Title: Mus musculus Aff1, AF4/FMR2 family member 1

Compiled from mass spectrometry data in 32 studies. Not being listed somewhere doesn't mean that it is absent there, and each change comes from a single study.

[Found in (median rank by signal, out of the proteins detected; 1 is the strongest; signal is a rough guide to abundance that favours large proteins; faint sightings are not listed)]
hepatoma cells; rank 4300 of 8600 (1 study)
embryonic stem cells; rank 3800 of 6100 (5 studies, 630 to 4500)
B cells; rank 4200 of 7500 (1 study)
mIMCD3 cells; rank 3800 of 5400 (1 study)
proximal colon; rank 4000 of 5900 (1 study)
distal colon; rank 4100 of 6000 (1 study)
ML-1 cells; rank 4800 of 7100 (1 study)
IMG microglial cells; rank 5100 of 7700 (2 studies, 5000 to 5200)
spleen; rank 5100 of 7600 (2 studies, 4000 to 6200)
spinal cord macrophages; rank 5500 of 8400 (1 study)
colon; rank 5700 of 8800 (1 study)

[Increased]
TLR9 ligand added vs none, in wild-type B cells stimulated with anti-IgM and anti-CD40, in splenic CD23+ B cells from mice, purified and stimulated in vitro: 1.7× (n=4)
TLR9 ligand added vs none, in Rock1 knockout B cells stimulated with anti-IgM and anti-CD40, in splenic CD23+ B cells from mice, purified and stimulated in vitro: 1.3× (n=4)
midostaurin (100 nM, 24 h) vs untreated, in subcellular fractions of mouse Ba/F3 cells expressing FLT3-ITD in the juxtamembrane domain: 1.8× (n=3)
treated vs untreated, in distal colon of mice: 2× (n=8)
epiblast-like cells (48 h differentiation) vs naive embryonic stem cells, both wild type, in epiblast-like cells differentiated for 48 h from mouse J1 embryonic stem cells vs naive mouse J1 embryonic stem cells cultured in 2i/LIF: 1.9× (n=3)
6-AN/Cys@ZIF-8 (24 h) vs untreated, in mouse Hepa1-6 hepatoma cells: 1.9× (n=4)
osmotic stress (sucrose 450 mosm/L, 24 h) vs control medium, both mock transfected, in mouse embryonic fibroblast (MEF) cells: 3× (n=5)
Psmb7 knockout vs ROSA control knockout, untreated, in RAW264.7-Dox-Cas9 mouse macrophage cells with Cas9 induced by doxycycline: 1.9× (n=3)

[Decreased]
activated vs naive, in primary B cells from mouse lymph nodes: 3× (n=3)
LPS and IL-4 (24 h) vs naive, in CD19+ B cells sorted from lymph nodes of adult C57BL/6 mice: 2.4× (n=3)
anti-IgM + anti-CD40 (40 h) vs naive, in B cells purified from lymph nodes of adult C57BL/6 mice: 3.5× (n=3)
anti-IgM + anti-CD40 + IL-4 (40 h) vs naive, in B cells purified from lymph nodes of adult C57BL/6 mice: 2.2× (n=3)
DSS colitis day 10 vs healthy, in decellularized extracellular matrix of colon from mice: 2.4× (n=5)
48 h of epiblast-like cell induction vs untreated, in mouse embryonic stem cells (E14TG2a) differentiated towards epiblast-like cells: 1.6× (n=4)
72 h of epiblast-like cell induction vs untreated, in mouse embryonic stem cells (E14TG2a) differentiated towards epiblast-like cells: 1.5× (n=4)
wild-type Citrobacter rodentium infection vs uninfected, in intestinal epithelial cells isolated from the colon of mice: 2.1× (n=2)
Nedd4-2 conditional knockout vs control, both on vehicle food, in lungs of adult mice with doxycycline-inducible Nedd4-2 deletion in lung epithelial cells and littermate controls: 1.5× (n=8)
32 °C vs 37 °C, both in 350 mOsm/l medium, in quiescent primary lung fibroblasts from mice, grown to confluence in culture: 1.4× (n=2)

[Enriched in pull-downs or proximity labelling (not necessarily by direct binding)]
TAF3 reader-BASU pull-down vs nuclear BASU alone, in streptavidin pull-downs of nuclear lysates from mouse embryonic stem cells expressing BASU-tagged constructs: 20× (n=4)

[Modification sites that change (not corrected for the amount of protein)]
S1096 phosphorylation (O88573): JAK2 V617F vs wild-type JAK2, both untreated, in mouse Ba/F3 pro-B cells expressing JAK2: quantified only in WT untreated (n=4)
S132 phosphorylation (O88573): chronic insulin vs untreated, both insulin-stimulated, in mouse 3T3-L1 adipocytes differentiated in culture: 2.3× higher (n=4)
S132 phosphorylation (O88573): dexamethasone vs untreated, both insulin-stimulated, in mouse 3T3-L1 adipocytes differentiated in culture: 3.7× higher (n=4)
S132 phosphorylation (O88573): TNF vs untreated, both insulin-stimulated, in mouse 3T3-L1 adipocytes differentiated in culture: 2.6× higher (n=4)
S132 phosphorylation (O88573): dexamethasone vs untreated, both unstimulated, in mouse 3T3-L1 adipocytes differentiated in culture: 3.6× higher (n=4)
S132 phosphorylation (O88573): JAK2 V617F vs wild-type JAK2, both untreated, in mouse Ba/F3 pro-B cells expressing JAK2: 2.3× lower (n=4)
S132 phosphorylation (O88573): Ybx1 shRNA knockdown vs non-targeting shRNA, in mouse Ba/F3 pro-B cells expressing JAK2 V617F: 1.6× higher (n=4)
S132 phosphorylation (O88573): quizartinib (24 h) vs untreated, in mouse Ba/F3 cells expressing FLT3-ITD with the insertion in the juxtamembrane domain: 3× higher (n=4)
S132 phosphorylation (O88573): day 3 vs day 1 after plating, Erk1 R84H, in mouse NIH3T3 cell clones stably expressing human Erk1: 2.3× lower (n=3)
S132 phosphorylation (O88573): BVD-523 vs no inhibitor, Erk1 R84S, day 3, in mouse NIH3T3 cell clones stably expressing human Erk1: 2× lower (n=3)
S183 phosphorylation (O88573): JAK2 V617F vs wild-type JAK2, both untreated, in mouse Ba/F3 pro-B cells expressing JAK2: 1.6× lower (n=4)
S183 phosphorylation (O88573): EPO vs untreated, wild-type JAK2, in mouse Ba/F3 pro-B cells expressing JAK2: 2.8× lower (n=4)
S183 phosphorylation (O88573): ruxolitinib and EPO vs EPO alone, wild-type JAK2, in mouse Ba/F3 pro-B cells expressing JAK2: 1.9× higher (n=4)
S183 phosphorylation (O88573): Ybx1 shRNA knockdown vs non-targeting shRNA, in mouse Ba/F3 pro-B cells expressing JAK2 V617F: 1.6× higher (n=4)
S183 phosphorylation (O88573): quizartinib (24 h) vs untreated, in mouse Ba/F3 cells expressing FLT3-ITD with the insertion in the juxtamembrane domain: 3.7× higher (n=4)
S183 phosphorylation (O88573): 24 h of epiblast-like cell induction vs untreated, in mouse embryonic stem cells (E14TG2a) differentiated towards epiblast-like cells: 4× lower (n=4)
S183 phosphorylation (O88573): 72 h of epiblast-like cell induction vs untreated, in mouse embryonic stem cells (E14TG2a) differentiated towards epiblast-like cells: 3.5× lower (n=4)
S183 phosphorylation (O88573): 4OHT induction of cRAF-ErT2 (2 h) vs non-induced, both with DMSO, in Erk1-knockout, Erk2-null mouse embryonic stem cells expressing analogue-sensitive Erk2 Q103A and inducible cRAF-ErT2: 1.6× lower (n=3)
S191 phosphorylation (O88573): dexamethasone vs untreated, both insulin-stimulated, in mouse 3T3-L1 adipocytes differentiated in culture: 1.7× higher (n=4)
S191 phosphorylation (O88573): dexamethasone vs untreated, both unstimulated, in mouse 3T3-L1 adipocytes differentiated in culture: 2.2× higher (n=4)
S191 phosphorylation (O88573): quizartinib (24 h) vs untreated, in mouse Ba/F3 cells expressing FLT3-ITD with the insertion in the juxtamembrane domain: 2.9× higher (n=4)
S191 phosphorylation (O88573): HBSS starvation (1 h) vs fed DMEM, in ULK1-re-expressing cells, in ULK1/ULK2 double knockout mouse embryonic fibroblasts: 1.5× lower (n=5)
S191 and/or S197 phosphorylation (O88573): EPO vs untreated, wild-type JAK2, in mouse Ba/F3 pro-B cells expressing JAK2: 2.5× lower (n=4)
S191 and/or S197 phosphorylation (O88573): ruxolitinib and EPO vs EPO alone, wild-type JAK2, in mouse Ba/F3 pro-B cells expressing JAK2: 1.8× higher (n=4)
S197 phosphorylation (O88573): insulin (100 nM, 10 min) vs no insulin, in dexamethasone-treated cells, in mouse 3T3-L1 adipocytes differentiated in culture: 1.5× lower (n=4)
S197 phosphorylation (O88573): TNF vs untreated, both insulin-stimulated, in mouse 3T3-L1 adipocytes differentiated in culture: 2× higher (n=4)
S197 phosphorylation (O88573): dexamethasone vs untreated, both unstimulated, in mouse 3T3-L1 adipocytes differentiated in culture: 1.6× higher (n=4)
S197 phosphorylation (O88573): TNF vs untreated, both unstimulated, in mouse 3T3-L1 adipocytes differentiated in culture: 1.7× higher (n=4)
S197 phosphorylation (O88573): quizartinib (24 h) vs untreated, in mouse Ba/F3 cells expressing FLT3-ITD with the insertion in the juxtamembrane domain: 3.7× higher (n=4)
S382 phosphorylation (O88573): ruxolitinib and EPO vs EPO alone, wild-type JAK2, in mouse Ba/F3 pro-B cells expressing JAK2: quantified only in WT RUX+EPO (n=4)
S382 phosphorylation (O88573): quizartinib (24 h) vs untreated, in mouse Ba/F3 cells expressing FLT3-ITD with the insertion in the juxtamembrane domain: 2.6× higher (n=4)
S382 phosphorylation (O88573): 24 h of epiblast-like cell induction vs untreated, in mouse embryonic stem cells (E14TG2a) differentiated towards epiblast-like cells: 2.5× lower (n=4)
S382 phosphorylation (O88573): 72 h of epiblast-like cell induction vs untreated, in mouse embryonic stem cells (E14TG2a) differentiated towards epiblast-like cells: 3.6× lower (n=4)
S685 phosphorylation (O88573): day 3 vs day 1 after plating, Erk1 R84H, in mouse NIH3T3 cell clones stably expressing human Erk1: 2.2× lower (n=3)
S685 phosphorylation (O88573): BVD-523 vs no inhibitor, wild-type Erk1, day 3, in mouse NIH3T3 cell clones stably expressing human Erk1: 3.1× lower (n=3)
S755 and/or S760 phosphorylation (O88573): ruxolitinib and EPO vs EPO alone, wild-type JAK2, in mouse Ba/F3 pro-B cells expressing JAK2: 1.6× higher (n=4)
S755 and/or S760 phosphorylation (O88573): MEK inhibitor vs DMSO, in mouse Ba/F3 pro-B cells expressing JAK2 V617F: 1.8× higher (n=4)
S760 phosphorylation (O88573): quizartinib (24 h) vs untreated, in mouse Ba/F3 cells expressing FLT3-ITD with the insertion in the juxtamembrane domain: 3.9× higher (n=4)
T358 phosphorylation (O88573): EPO vs untreated, wild-type JAK2, in mouse Ba/F3 pro-B cells expressing JAK2: 2.4× higher (n=4)
T362 phosphorylation (O88573): EPO vs untreated, wild-type JAK2, in mouse Ba/F3 pro-B cells expressing JAK2: 2.6× higher (n=4)